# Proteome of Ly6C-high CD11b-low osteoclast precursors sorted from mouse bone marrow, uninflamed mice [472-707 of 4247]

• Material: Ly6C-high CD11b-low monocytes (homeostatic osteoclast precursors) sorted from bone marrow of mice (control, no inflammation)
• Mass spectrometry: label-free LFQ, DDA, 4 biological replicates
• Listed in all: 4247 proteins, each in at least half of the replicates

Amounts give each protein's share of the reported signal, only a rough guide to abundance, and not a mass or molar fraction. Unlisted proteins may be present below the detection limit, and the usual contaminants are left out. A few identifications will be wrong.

Top1 (DNA topoisomerase 1): 370 ppm; Cox4i1 (Cytochrome c oxidase subunit 4 isoform 1, mitochondrial): 370 ppm; Ssrp1 (FACT complex subunit SSRP1): 370 ppm; Atp5pd (ATP synthase peripheral stalk subunit d, mitochondrial): 370 ppm; Usp38 (Ubiquitin carboxyl-terminal hydrolase 38): 370 ppm; Hadhb (Trifunctional enzyme subunit beta, mitochondrial): 370 ppm; Ncf1 (Neutrophil cytosol factor 1): 370 ppm; Eif3l (Eukaryotic translation initiation factor 3 subunit L): 370 ppm; Smchd1 (Structural maintenance of chromosomes flexible hinge domain-containing protein 1): 370 ppm; Me2 (NAD-dependent malic enzyme, mitochondrial): 370 ppm; Vdac2 (Non-selective voltage-gated ion channel VDAC2): 370 ppm; Usp5 (Ubiquitin carboxyl-terminal hydrolase 5): 360 ppm; Srsf7 (Serine/arginine-rich splicing factor 7): 360 ppm; Ranbp2 (E3 SUMO-protein ligase RanBP2): 360 ppm; Cacybp (Calcyclin-binding protein): 360 ppm; Tmed10 (Transmembrane emp24 domain-containing protein 10): 360 ppm; Vwa5a (von Willebrand factor A domain-containing protein 5A): 360 ppm; Snrpd3 (Small nuclear ribonucleoprotein Sm D3): 360 ppm; Fbl (rRNA 2'-O-methyltransferase fibrillarin): 360 ppm; Cand1 (Cullin-associated NEDD8-dissociated protein 1): 360 ppm; Hdlbp (Vigilin): 360 ppm; Vdac1 (Non-selective voltage-gated ion channel VDAC1): 360 ppm; Mogs (Mannosyl-oligosaccharide glucosidase): 360 ppm; Ncf2 (Neutrophil cytosol factor 2): 350 ppm; Ap2b1 (AP-2 complex subunit beta): 350 ppm; Prdx4 (Peroxiredoxin-4): 350 ppm; Tpm3 (Tropomyosin alpha-3 chain): 350 ppm; Lmnb2 (Lamin-B2): 350 ppm; Nop58 (Nucleolar protein 58): 350 ppm; Hdac1 (Histone deacetylase 1): 350 ppm.
Btf3 (Transcription factor BTF3): 350 ppm; Ruvbl2 (RuvB-like 2): 350 ppm; Rbm14 (RNA-binding protein 14): 350 ppm; Tpm4 (Tropomyosin alpha-4 chain): 350 ppm; Efhd2 (EF-hand domain-containing protein D2): 350 ppm; Sf1 (Splicing factor 1): 350 ppm; Snrnp70 (U1 small nuclear ribonucleoprotein 70 kDa): 350 ppm; Xdh (Xanthine dehydrogenase/oxidase): 350 ppm; Srsf3 (Serine/arginine-rich splicing factor 3): 350 ppm; Akr1a1 (Aldo-keto reductase family 1 member A1): 350 ppm; Ezr (Ezrin): 350 ppm; Dock8 (Dedicator of cytokinesis protein 8): 350 ppm; Suclg1 (Succinate--CoA ligase [ADP/GDP-forming] subunit alpha, mitochondrial): 350 ppm; Hmgn2 (Non-histone chromosomal protein HMG-17): 350 ppm; Psmc6 (26S proteasome regulatory subunit 10B): 350 ppm; Acin1 (Apoptotic chromatin condensation inducer in the nucleus): 340 ppm; Glg1 (Golgi apparatus protein 1): 340 ppm; Ftl1 (Ferritin light chain 1): 340 ppm; Copg1 (Coatomer subunit gamma-1): 340 ppm; Pak2 (Serine/threonine-protein kinase PAK 2): 340 ppm; Tuba4a (Tubulin alpha-4A chain): 340 ppm; Myl12b/Myl9 (Myosin regulatory light chain 12B): 340 ppm; Blmh (Bleomycin hydrolase): 340 ppm; Sf3a1 (Splicing factor 3A subunit 1): 340 ppm; Hk2 (Hexokinase-2): 340 ppm; Adss2 (Adenylosuccinate synthetase isozyme 2): 340 ppm; Ostf1 (Osteoclast-stimulating factor 1): 340 ppm; Cast (Calpastatin): 340 ppm; Ifi204 (Interferon-activable protein 204): 340 ppm; Psmb8 (Proteasome subunit beta type-8): 340 ppm.
Ranbp1 (Ran-specific GTPase-activating protein): 340 ppm; Ssr4 (Translocon-associated protein subunit delta): 330 ppm; Rpl24 (Large ribosomal subunit protein eL24): 330 ppm; Eif3i (Eukaryotic translation initiation factor 3 subunit I): 330 ppm; Hprt1 (Hypoxanthine-guanine phosphoribosyltransferase): 330 ppm; Nans (N-acetylneuraminate-9-phosphate synthase): 330 ppm; Upf1 (Regulator of nonsense transcripts 1): 330 ppm; Stom (Stomatin): 330 ppm; Hint1 (Adenosine 5'-monophosphoramidase HINT1): 330 ppm; Trap1 (Heat shock protein 75 kDa, mitochondrial): 330 ppm; Rab14 (Ras-related protein Rab-14): 330 ppm; Hnrnpul1 (Heterogeneous nuclear ribonucleoprotein U-like protein 1): 330 ppm; Dld (Dihydrolipoyl dehydrogenase, mitochondrial): 330 ppm; Rpa1 (Replication protein A 70 kDa DNA-binding subunit): 330 ppm; Rps29 (Small ribosomal subunit protein uS14): 330 ppm; Psmc5 (26S proteasome regulatory subunit 8): 330 ppm; Atp5pb (ATP synthase peripheral stalk subunit b, mitochondrial): 330 ppm; Glo1 (Lactoylglutathione lyase): 320 ppm; Immt (MICOS complex subunit Mic60): 320 ppm; Cnbp (CCHC-type zinc finger nucleic acid binding protein): 320 ppm; Fdps (Farnesyl pyrophosphate synthase): 320 ppm; H2-K1 (H-2 class I histocompatibility antigen, K-B alpha chain): 320 ppm; Fen1 (Flap endonuclease 1): 320 ppm; Thrap3 (Thyroid hormone receptor-associated protein 3): 320 ppm; Phb1 (Prohibitin 1): 320 ppm; Ruvbl1 (RuvB-like 1): 320 ppm; Ctsz (Cathepsin Z): 320 ppm; Gspt1 (Eukaryotic peptide chain release factor GTP-binding subunit ERF3A): 320 ppm; Srrt (Serrate RNA effector molecule homolog): 320 ppm; Mpst (3-mercaptopyruvate sulfurtransferase): 320 ppm.
H2ax (Histone H2AX): 320 ppm; Capza2 (F-actin-capping protein subunit alpha-2): 320 ppm; Rbbp7 (Histone-binding protein RBBP7): 310 ppm; Arpc5 (Actin-related protein 2/3 complex subunit 5): 310 ppm; Psma3 (Proteasome subunit alpha type-3): 310 ppm; Acaa1a (3-ketoacyl-CoA thiolase A, peroxisomal): 310 ppm; Nnt (NAD(P) transhydrogenase, mitochondrial): 310 ppm; Ctsb (Cathepsin B): 310 ppm; Atp5f1c (ATP synthase F(1) complex subunit gamma, mitochondrial): 310 ppm; U2af2 (Splicing factor U2AF 65 kDa subunit): 310 ppm; Alb (Albumin): 310 ppm; Psma2 (Proteasome subunit alpha type-2): 310 ppm; Eif3h (Eukaryotic translation initiation factor 3 subunit H): 310 ppm; Dbi (Acyl-CoA-binding protein): 310 ppm; St13 (Hsc70-interacting protein): 310 ppm; Pycard (Apoptosis-associated speck-like protein containing a CARD): 310 ppm; Rbm3 (RNA-binding protein 3): 310 ppm; Etfb (Electron transfer flavoprotein subunit beta): 310 ppm; Acat1 (Acetyl-CoA acetyltransferase, mitochondrial): 310 ppm; Apex1 (DNA repair nuclease/redox regulator APEX1): 310 ppm; Safb (Scaffold attachment factor B1): 310 ppm; Itgam (Integrin alpha-M): 310 ppm; Hspe1 (10 kDa heat shock protein, mitochondrial): 310 ppm; S100a6 (Protein S100-A6): 310 ppm; Rab5c (Ras-related protein Rab-5C): 310 ppm; Ak2 (Adenylate kinase 2, mitochondrial): 300 ppm; Slk (STE20-like serine/threonine-protein kinase): 300 ppm; Aars1 (Alanine--tRNA ligase, cytoplasmic): 300 ppm; Rpl36 (Large ribosomal subunit protein eL36): 300 ppm; Dnm2 (Dynamin-2): 300 ppm.
Rab1b (Ras-related protein Rab-1B): 300 ppm; Cyba (Cytochrome b-245 light chain): 300 ppm; Csrp1 (Cysteine and glycine-rich protein 1): 300 ppm; Rnf213 (E3 ubiquitin-protein ligase RNF213): 300 ppm; Bzw1 (eIF5-mimic protein 2): 300 ppm; Eif3e (Eukaryotic translation initiation factor 3 subunit E): 300 ppm; Gusb (Beta-glucuronidase): 300 ppm; Gars1 (Glycine--tRNA ligase): 300 ppm; Pfkp (ATP-dependent 6-phosphofructokinase, platelet type): 290 ppm; Srrm2 (Serine/arginine repetitive matrix protein 2): 290 ppm; Gstp1/Gstp2 (Glutathione S-transferase P 1): 290 ppm; Nucks1 (Nuclear ubiquitous casein and cyclin-dependent kinase substrate 1): 290 ppm; Fabp5 (Fatty acid-binding protein 5): 290 ppm; Rsl1d1 (Ribosomal L1 domain-containing protein 1): 290 ppm; Stat1 (Signal transducer and activator of transcription 1): 290 ppm; Smarca4 (SWI/SNF-related matrix-associated actin-dependent regulator of chromatin subfamily A member 4): 290 ppm; Ube2l3 (Ubiquitin-conjugating enzyme E2 L3): 290 ppm; Rps24 (Small ribosomal subunit protein eS24): 290 ppm; Cyc1 (Cytochrome c1, heme protein, mitochondrial): 290 ppm; Sec23b (Protein transport protein Sec23B): 290 ppm; Fubp1 (Far upstream element-binding protein 1): 290 ppm; Psmc2 (26S proteasome regulatory subunit 7): 290 ppm; Psmd3 (26S proteasome non-ATPase regulatory subunit 3): 290 ppm; Larp1 (La-related protein 1): 290 ppm; Nap1l4 (Nucleosome assembly protein 1-like 4): 290 ppm; Psmb1 (Proteasome subunit beta type-1): 290 ppm; Idh3a (Isocitrate dehydrogenase [NAD] subunit alpha, mitochondrial): 290 ppm; Vrk1 (Serine/threonine-protein kinase VRK1): 280 ppm; Puf60 (Poly(U)-binding-splicing factor PUF60): 280 ppm; Copb2 (Coatomer subunit beta'): 280 ppm.
Uba2 (SUMO-activating enzyme subunit 2): 280 ppm; Arhgap17 (Rho GTPase-activating protein 17): 280 ppm; Tra2b (Transformer-2 protein homolog beta): 280 ppm; Rtcb (RNA-splicing ligase RtcB homolog): 280 ppm; Psmc1 (26S proteasome regulatory subunit 4): 280 ppm; Alyref (THO complex subunit 4): 280 ppm; Gda (Guanine deaminase): 280 ppm; Psmb4 (Proteasome subunit beta type-4): 280 ppm; Tapbp (Tapasin): 280 ppm; Irag2 (Inositol 1,4,5-triphosphate receptor associated 2): 280 ppm; Elmo1 (Engulfment and cell motility protein 1): 280 ppm; Lrpprc (Leucine-rich PPR motif-containing protein, mitochondrial): 280 ppm; Psma4 (Proteasome subunit alpha type-4): 280 ppm; Nolc1 (Nucleolar and coiled-body phosphoprotein 1): 270 ppm; Mpeg1 (Macrophage-expressed gene 1 protein): 270 ppm; Rars1 (Arginine--tRNA ligase, cytoplasmic): 270 ppm; Umps (Uridine 5'-monophosphate synthase): 270 ppm; Smarcc1 (SWI/SNF complex subunit SMARCC1): 270 ppm; Prep (Prolyl endopeptidase): 270 ppm; Sae1 (SUMO-activating enzyme subunit 1): 270 ppm; Pfas (Phosphoribosylformylglycinamidine synthase): 270 ppm; Ndufs1 (NADH-ubiquinone oxidoreductase 75 kDa subunit, mitochondrial): 270 ppm; Ahsa1 (Activator of 90 kDa heat shock protein ATPase homolog 1): 270 ppm; Pitpna (Phosphatidylinositol transfer protein alpha isoform): 270 ppm; Gmps (GMP synthase [glutamine-hydrolyzing]): 270 ppm; Pds5a (Sister chromatid cohesion protein PDS5 homolog A): 270 ppm; Dock10 (Dedicator of cytokinesis protein 10): 270 ppm; Ptges3 (Prostaglandin E synthase 3): 270 ppm; Psmd11 (26S proteasome non-ATPase regulatory subunit 11): 270 ppm; Sec31a (Protein transport protein Sec31A): 270 ppm.
Erap1 (Endoplasmic reticulum aminopeptidase 1): 270 ppm; Anxa7 (Annexin A7): 270 ppm; Glrx3 (Glutaredoxin-3): 270 ppm; Metap2 (Methionine aminopeptidase 2): 260 ppm; Oat (Ornithine aminotransferase, mitochondrial): 260 ppm; Cdc37 (Hsp90 co-chaperone Cdc37): 260 ppm; Sars1 (Serine--tRNA ligase, cytoplasmic): 260 ppm; Cox6b1 (Cytochrome c oxidase subunit 6B1): 260 ppm; Chmp4b (Charged multivesicular body protein 4b): 260 ppm; Rpl9 (Large ribosomal subunit protein uL6): 260 ppm; Ilk (Scaffold protein ILK): 260 ppm; Mapkapk2 (MAP kinase-activated protein kinase 2): 260 ppm; Esd (S-formylglutathione hydrolase): 260 ppm; Septin9 (Septin-9): 260 ppm; Gsto1 (Glutathione S-transferase omega-1): 260 ppm; Eif3g (Eukaryotic translation initiation factor 3 subunit G): 260 ppm; Sdhb (Succinate dehydrogenase [ubiquinone] iron-sulfur subunit, mitochondrial): 260 ppm; Fkbp1a (Peptidyl-prolyl cis-trans isomerase FKBP1A): 260 ppm; Hnrnpll (Heterogeneous nuclear ribonucleoprotein L-like): 260 ppm; Pdlim1 (PDZ and LIM domain protein 1): 260 ppm; Rps26 (Small ribosomal subunit protein eS26): 260 ppm; Snrpb/Snrpn (Small nuclear ribonucleoprotein-associated protein B): 260 ppm; Cyfip1 (Cytoplasmic FMR1-interacting protein 1): 260 ppm; Nucb1 (Nucleobindin-1): 260 ppm; Cdc5l (Cell division cycle 5-like protein): 260 ppm; Gcn1 (Stalled ribosome sensor GCN1): 260 ppm; Plin3 (Perilipin-3): 260 ppm; Acadl (Long-chain specific acyl-CoA dehydrogenase, mitochondrial): 250 ppm; Rplp1 (Large ribosomal subunit protein P1): 250 ppm; Rangap1 (Ran GTPase-activating protein 1): 250 ppm.
Rcc1 (Regulator of chromosome condensation): 250 ppm; Cmpk1 (UMP-CMP kinase): 250 ppm; Ddb1 (DNA damage-binding protein 1): 250 ppm; Diaph1 (Protein diaphanous homolog 1): 250 ppm; Grb2 (Growth factor receptor-bound protein 2): 250 ppm; Hsd17b4 (Peroxisomal multifunctional enzyme type 2): 250 ppm; Cdk1 (Cyclin-dependent kinase 1): 250 ppm; Lrrfip1 (Leucine-rich repeat flightless-interacting protein 1): 250 ppm; Aldh1b1 (Aldehyde dehydrogenase X, mitochondrial): 250 ppm; Itgal (Integrin alpha-L): 250 ppm; Top2b (DNA topoisomerase 2-beta): 250 ppm; Ctsd (Cathepsin D): 250 ppm; Prrc2c (Protein PRRC2C): 250 ppm; Ddx17 (Probable ATP-dependent RNA helicase DDX17): 250 ppm; Septin11 (Septin-11): 250 ppm; Baz1b (Tyrosine-protein kinase BAZ1B): 250 ppm; Lars1 (Leucine--tRNA ligase, cytoplasmic): 250 ppm; Ncapd2 (Condensin complex subunit 1): 240 ppm; Iars1 (Isoleucine--tRNA ligase, cytoplasmic): 240 ppm; Ifi211 (Interferon-activable protein 211): 240 ppm; Nme1 (Nucleoside diphosphate kinase A): 240 ppm; Ethe1 (Persulfide dioxygenase ETHE1, mitochondrial): 240 ppm; Pxn (Paxillin): 240 ppm; Cat (Catalase): 240 ppm; Luc7l2 (Putative RNA-binding protein Luc7-like 2): 240 ppm; Sub1 (Activated RNA polymerase II transcriptional coactivator p15): 240 ppm.